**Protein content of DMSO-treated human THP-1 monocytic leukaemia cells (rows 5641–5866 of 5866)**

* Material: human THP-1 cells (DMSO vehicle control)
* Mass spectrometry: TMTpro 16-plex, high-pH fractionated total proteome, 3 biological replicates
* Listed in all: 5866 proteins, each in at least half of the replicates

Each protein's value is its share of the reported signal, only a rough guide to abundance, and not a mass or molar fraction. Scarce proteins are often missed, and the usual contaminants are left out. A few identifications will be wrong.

NEMP1: 4.3 ppm; CASKIN2: 4.3 ppm; TFB1M: 4.3 ppm; HLCS: 4.3 ppm; GBP4: 4.3 ppm; LMBRD2: 4.3 ppm; BAP1: 4.3 ppm; PARD3: 4.3 ppm; TECPR1: 4.2 ppm; OGDHL: 4.2 ppm; C18orf32: 4.2 ppm; MIS18A: 4.2 ppm; COG6: 4.2 ppm; FTH1: 4.2 ppm; MAX: 4.2 ppm; CEPT1: 4.2 ppm; DCP1B: 4.2 ppm; PPIP5K1: 4.2 ppm; CHEK1: 4.2 ppm; FYCO1: 4.2 ppm; BORCS6: 4.1 ppm; DVL3: 4.1 ppm; FCHSD2: 4.1 ppm; STARD7: 4.1 ppm; SMAP1: 4.1 ppm; PSMC3IP: 4.1 ppm.
UVRAG: 4.1 ppm; GEMIN8: 4.1 ppm; ME3: 4 ppm; CDCA5: 4 ppm; KRIT1: 4 ppm; STRN4: 4 ppm; TSR3: 4 ppm; NME4: 4 ppm; BRPF3: 3.9 ppm; RABL2B: 3.9 ppm; NT5DC2: 3.9 ppm; CPEB2: 3.9 ppm; GNPDA2: 3.9 ppm; RNF126: 3.8 ppm; ACTR5: 3.8 ppm; PEX6: 3.8 ppm; PNPO: 3.8 ppm; PBX3: 3.8 ppm; VEZT: 3.8 ppm; KLF16: 3.8 ppm; RABEP2: 3.8 ppm; ZC3H12D: 3.8 ppm; SELENOT: 3.8 ppm; SLC39A10: 3.7 ppm; CYBB: 3.7 ppm; DIP2A: 3.7 ppm.
KIF18B: 3.6 ppm; XPC: 3.6 ppm; HDAC7: 3.6 ppm; SCMH1: 3.5 ppm; ZFYVE19: 3.5 ppm; NRROS: 3.5 ppm; RC3H2: 3.5 ppm; PHF19: 3.5 ppm; ERMAP: 3.5 ppm; EPC1: 3.4 ppm; CTNNAL1: 3.4 ppm; NTHL1: 3.4 ppm; PANK3: 3.4 ppm; BLOC1S2: 3.4 ppm; JADE1: 3.4 ppm; CYP2S1: 3.4 ppm; ELF4: 3.3 ppm; RASSF1: 3.3 ppm; SPINDOC: 3.3 ppm; HEATR5A: 3.3 ppm; POTEKP: 3.3 ppm; ELMOD2: 3.3 ppm; TARS3: 3.3 ppm; CKAP4: 3.2 ppm; LRRC7: 3.2 ppm; SLAIN1: 3.2 ppm.
LDLR: 3.2 ppm; C8orf82: 3.2 ppm; IFI30: 3.2 ppm; RAB6B: 3.2 ppm; UBE2B: 3.2 ppm; LIMD2: 3.1 ppm; DENND6A: 3.1 ppm; TUBGCP6: 3.1 ppm; ERICH1: 3.1 ppm; STBD1: 3.1 ppm; MRTFB: 3.1 ppm; TAF11: 3 ppm; KBTBD4: 3 ppm; FYN: 3 ppm; DTL: 3 ppm; FBP2: 3 ppm; PLCL2: 3 ppm; NLRC5: 3 ppm; TUSC2: 3 ppm; XPR1: 3 ppm; NISCH: 3 ppm; CD151: 3 ppm; GIMAP1: 2.9 ppm; STYX: 2.9 ppm; CENPK: 2.9 ppm; ZZZ3: 2.9 ppm.
PDCL: 2.9 ppm; SLC39A11: 2.9 ppm; SLC25A17: 2.9 ppm; OPLAH: 2.9 ppm; GON4L: 2.8 ppm; MTMR3: 2.8 ppm; CEP20: 2.8 ppm; PPP2R2D: 2.8 ppm; NECTIN2: 2.8 ppm; STK25: 2.8 ppm; TRPM7: 2.8 ppm; MYADM: 2.8 ppm; SLC25A46: 2.8 ppm; GNA11: 2.7 ppm; SLC43A1: 2.7 ppm; PANX1: 2.7 ppm; HECA: 2.7 ppm; OGFOD2: 2.7 ppm; C1orf52: 2.7 ppm; TEX264: 2.7 ppm; TBC1D2: 2.7 ppm; MAN2B2: 2.7 ppm; ZNF512B: 2.7 ppm; YPEL5: 2.6 ppm; PHACTR2: 2.6 ppm; LZTS2: 2.6 ppm.
ARHGEF39: 2.6 ppm; MT-ND2: 2.6 ppm; ABAT: 2.6 ppm; ZNF512: 2.6 ppm; HLA-H: 2.6 ppm; SDCCAG8: 2.6 ppm; STARD3NL: 2.6 ppm; VAMP3: 2.6 ppm; MYL9: 2.6 ppm; FBXW5: 2.6 ppm; FGFR1OP2: 2.6 ppm; SMIM12: 2.6 ppm; CDK16: 2.5 ppm; TUBE1: 2.5 ppm; PHACTR3: 2.5 ppm; GLUD2: 2.5 ppm; MANBA: 2.5 ppm; MED25: 2.5 ppm; CYTH2: 2.5 ppm; RABIF: 2.5 ppm; ALKBH4: 2.5 ppm; MED13L: 2.5 ppm; RSL24D1: 2.4 ppm; GYG2: 2.4 ppm; UBTD2: 2.4 ppm; SNX11: 2.4 ppm.
PHC3: 2.4 ppm; ERCC1: 2.4 ppm; TTF1: 2.4 ppm; NUDT19: 2.4 ppm; EVI5L: 2.3 ppm; ASB3: 2.3 ppm; MTERF4: 2.3 ppm; HAAO: 2.3 ppm; ICAM2: 2.3 ppm; AP1G2: 2.3 ppm; INPP4A: 2.3 ppm; CD59: 2.3 ppm; TSC22D2: 2.2 ppm; ASXL2: 2.2 ppm; ZFAND3: 2.2 ppm; ACBD6: 2.2 ppm; SLC12A4: 2.2 ppm; SZT2: 2.2 ppm; ATF6B: 2.2 ppm; GTSE1: 2.1 ppm; PHF23: 2.1 ppm; PAN2: 2.1 ppm; DGKE: 2.1 ppm; ATOX1: 2.1 ppm; CLK2: 2 ppm; INTS6L: 2 ppm.
USP33: 2 ppm; RFFL: 2 ppm; TMPPE: 2 ppm; MLLT1: 2 ppm; GEMIN6: 2 ppm; RGL2: 2 ppm; CEBPB: 1.9 ppm; CNNM4: 1.9 ppm; APH1A: 1.9 ppm; UBE2R2: 1.9 ppm; DCAF11: 1.9 ppm; MAP2K5: 1.9 ppm; GNPTG: 1.9 ppm; UBAC2: 1.9 ppm; ARL13B: 1.9 ppm; IFT74: 1.9 ppm; NDEL1: 1.8 ppm; XRCC3: 1.8 ppm; CYFIP2: 1.8 ppm; ITPR2: 1.8 ppm; HSP90AA4P: 1.8 ppm; KMT2D: 1.8 ppm; FBXW11: 1.8 ppm; LIN37: 1.8 ppm; STEAP3: 1.7 ppm; ENTR1: 1.7 ppm.
NME7: 1.7 ppm; PNPLA6: 1.7 ppm; SNX14: 1.7 ppm; RIMS3: 1.6 ppm; TYSND1: 1.6 ppm; OAS2: 1.6 ppm; WRNIP1: 1.6 ppm; USP28: 1.6 ppm; HMGN4: 1.6 ppm; RBIS: 1.6 ppm; CTNNA2: 1.6 ppm; DSCC1: 1.6 ppm; TRAPPC2B: 1.5 ppm; RETREG3: 1.5 ppm; RAB29: 1.4 ppm; WDTC1: 1.4 ppm; SCRN2: 1.3 ppm; ZBTB7B: 1.2 ppm.